**Rattus norvegicus Synpo2l, Synaptopodin 2-like**

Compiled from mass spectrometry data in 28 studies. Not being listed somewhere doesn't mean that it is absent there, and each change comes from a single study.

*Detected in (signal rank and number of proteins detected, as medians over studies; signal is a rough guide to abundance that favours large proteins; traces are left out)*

- skeletal muscle | #200 of 3400 (1 study)
- atrial cardiomyocytes | #300 of 4400 (1 study)
- primitive heart tube | #390 of 7100 (1 study)
- tibialis anterior muscle | #200 of 640 (1 study)
- plantaris muscle | #290 of 1100 (1 study)
- heart | #640 of 4200 (9 studies, middle half 600 to 660)
- heart left ventricle | #630 of 3300 (4 studies, 510 to 770)
- cardiomyocytes | #800 of 4000 (3 studies, 560 to 2100)
- cardiomyocyte-neuron co-culture | #1200 of 2500 (1 study)
- left atrium | #2000 of 5600 (1 study)
- right atrium | #2200 of 5700 (1 study)
- right ventricle | #2700 of 5300 (1 study)
- left ventricle | #3200 of 5400 (1 study)

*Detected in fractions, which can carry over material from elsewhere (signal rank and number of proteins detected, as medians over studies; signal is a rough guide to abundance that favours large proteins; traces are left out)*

- L6 myoblasts, membranes | #1400 of 6200 (1 study)

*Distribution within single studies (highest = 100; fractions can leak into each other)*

- left atrium 100, right atrium 93, right ventricle 54, left ventricle 37
- skeletal muscle 100, testis 2

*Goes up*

- myocardial infarction vs sham operation, 15 days after operation [heart tissue of rats]: 1.6x (n=3)
- 15 days vs day of myocardial infarction, untreated [heart tissue of rats]: 1.9x (n=3)
- after vs before heartbeat initiation at E10.0 [heart primordia of Wistar rat embryos at embryonic day 10.0]: 3.7x (n=3)
- 1 day of differentiation vs undifferentiated myoblasts [membrane-enriched fraction of rat L6 myoblast cell line differentiated into myotubes]: 1.4x (n=3)
- 3 days of differentiation vs undifferentiated myoblasts [membrane-enriched fraction of rat L6 myoblast cell line differentiated into myotubes]: 2.1x (n=3)
- 7-day myotubes vs undifferentiated myoblasts [membrane-enriched fraction of rat L6 myoblast cell line differentiated into myotubes]: 2.2x (n=3)

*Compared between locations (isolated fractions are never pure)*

- defect callus with scaffold vs contralateral bone, diabetic rats, 21 days [femoral bone tissue of rats]: 1.8x higher (n=4)
- left atrium vs left ventricle [heart tissue of rats]: 2.7x higher (n=3)

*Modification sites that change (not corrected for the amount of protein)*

- S178 phosphorylation (D3ZZ68): hyperosmotic stress vs untreated [differentiated rat L6 myotubes]: 1.7x lower (n=3)
- S191 phosphorylation (D3ZZ68): thapsigargin vs untreated [differentiated rat L6 myotubes]: 2.3x higher (n=4)
- S197 phosphorylation (D3ZZ68): AICAR and A-769662 vs untreated [differentiated rat L6 myotubes]: 3.3x higher (n=3)
- S197 phosphorylation (D3ZZ68): thapsigargin vs untreated [differentiated rat L6 myotubes]: 2.3x higher (n=4)
- S351 phosphorylation (D3ZZ68): aripiprazole vs untreated [differentiated rat L6 myotubes]: 1.9x higher (n=4)
- S372 phosphorylation (D3ZZ68): DNP vs untreated [differentiated rat L6 myotubes]: 1.7x higher (n=4)
- S372 phosphorylation (D3ZZ68): aripiprazole vs untreated [differentiated rat L6 myotubes]: 1.7x higher (n=4)
- S374 phosphorylation (D3ZZ68): thapsigargin vs untreated [differentiated rat L6 myotubes]: 7.3x lower (n=4)
- S374 phosphorylation (D3ZZ68): hyperosmotic stress vs untreated [differentiated rat L6 myotubes]: 1.8x higher (n=3)
- S375 phosphorylation (D3ZZ68): DNP vs untreated [differentiated rat L6 myotubes]: 2.2x higher (n=4)
- S375 phosphorylation (D3ZZ68): aripiprazole vs untreated [differentiated rat L6 myotubes]: 1.9x higher (n=4)
- S876 phosphorylation (D3ZZ68): aripiprazole vs untreated [differentiated rat L6 myotubes]: 1.8x lower (n=4)
- S876 phosphorylation (D3ZZ68): hyperosmotic stress vs untreated [differentiated rat L6 myotubes]: 14x higher (n=3)
- S893 phosphorylation (D3ZZ68): hyperosmotic stress vs untreated [differentiated rat L6 myotubes]: 2.5x higher (n=3)
- S929 phosphorylation (D3ZZ68): thapsigargin vs untreated [differentiated rat L6 myotubes]: 2.2x lower (n=4)
- S929 phosphorylation (D3ZZ68): hyperosmotic stress vs untreated [differentiated rat L6 myotubes]: 1.7x higher (n=3)
- T713 phosphorylation (D3ZZ68): tacrolimus vs DMSO/PEG vehicle [kidney of Wistar rats]: 2.4x lower (n=5)
- T873 phosphorylation (D3ZZ68): aripiprazole vs untreated [differentiated rat L6 myotubes]: 1.8x lower (n=4)
- T873 phosphorylation (D3ZZ68): hyperosmotic stress vs untreated [differentiated rat L6 myotubes]: 14x higher (n=3)
- T894 phosphorylation (D3ZZ68): hyperosmotic stress vs untreated [differentiated rat L6 myotubes]: 2.6x higher (n=3)
- T946 phosphorylation (D3ZZ68): aripiprazole vs untreated [differentiated rat L6 myotubes]: 2.2x lower (n=4)